# RABB1C – Ras-related protein RABB1c, Arabidopsis thaliana [P92963]

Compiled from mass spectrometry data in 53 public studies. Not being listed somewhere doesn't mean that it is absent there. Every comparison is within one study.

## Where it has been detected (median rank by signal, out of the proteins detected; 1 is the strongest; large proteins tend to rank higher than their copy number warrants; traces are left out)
  leaf trichomes [no. 110 of 940 (1 study)]
  seed [no. 480 of 4400 (2 studies, 230 to 730)]
  root [no. 1000 of 5700 (6 studies, 480 to 3900)]
  leaf epidermis (Arabidopsis thaliana with Fusarium graminearum) [no. 890 of 3600 (1 study)]
  rosette [no. 1000 of 4600 (2 studies)]
  leaf epidermis [no. 950 of 3700 (1 study)]
  dry seed [no. 880 of 2800 (1 study)]
  whole plant [no. 1200 of 4600 (5 studies, 790 to 2600)]
  cultured cells [no. 1100 of 3500 (3 studies, 1100 to 1400)]
  leaf [no. 970 of 2700 (10 studies, middle half 550 to 1100)]
  shoot [no. 1300 of 4400 (5 studies, 350 to 1700)]
  seedling [no. 1300 of 3900 (14 studies, middle half 1200 to 1700)]
  cell suspension culture [no. 1500 of 4800 (1 study)]
  seedling (Arabidopsis thaliana with Actinacidiphila bryophytorum) [no. 1100 of 2400 (1 study)]
  seedling (Arabidopsis thaliana with Actinacidiphila cocklensis) [no. 1200 of 2400 (1 study)]

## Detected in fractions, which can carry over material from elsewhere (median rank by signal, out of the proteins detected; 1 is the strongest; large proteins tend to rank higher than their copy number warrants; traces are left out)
  leaf, Golgi apparatus [no. 100 of 730 (1 study)]
  root, plasma membrane [no. 300 of 4800 (1 study)]
  leaf, membranes [no. 280 of 2600 (1 study)]
  cultured cells, clathrin-coated vesicles [no. 400 of 3400 (1 study)]
  shoot, thylakoids [no. 690 of 2600 (1 study)]
  chloroplasts [no. 850 of 3700 (1 study)]

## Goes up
  Arabidopsis thaliana plants; carbon starvation vs control with carbon, in atg5 knockout: 1.5x (n=4)
  Arabidopsis thaliana plants; nitrogen starvation vs control with nitrogen, in atg7 knockout: 2.6x (n=4)
  Arabidopsis thaliana plants; nitrogen starvation vs control with nitrogen, in atg8 nine-gene mutant: 2.2x (n=4)

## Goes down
  whole seedlings of Arabidopsis thaliana Col-0 grown 3 days in the dark; 48 h white light vs 0 h (etiolated): 1.6x (n=3)
  whole seedlings of Arabidopsis thaliana Col-0 grown 3 days in the dark; 72 h white light vs 0 h (etiolated): 1.6x (n=3)

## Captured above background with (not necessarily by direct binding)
  anti-GFP pull-downs from three-week-old Arabidopsis thaliana plants; SWP73B-YFP pull-down vs YFP-only control: 3.2x (n=6)
  anti-GFP pull-downs from three-week-old Arabidopsis thaliana plants; SWP73A-YFP pull-down vs YFP-only control: 2.6x (n=6)
  anti-GFP pull-downs from three-week-old Arabidopsis thaliana plants; SWI3D-YFP pull-down vs YFP-only control: 2.5x (n=3)
  streptavidin pull-downs of biotinylated proteins from Arabidopsis thaliana seedlings expressing TurboID; ERC1-TurboID pull-down vs TurboID alone: 2.3x (n=3)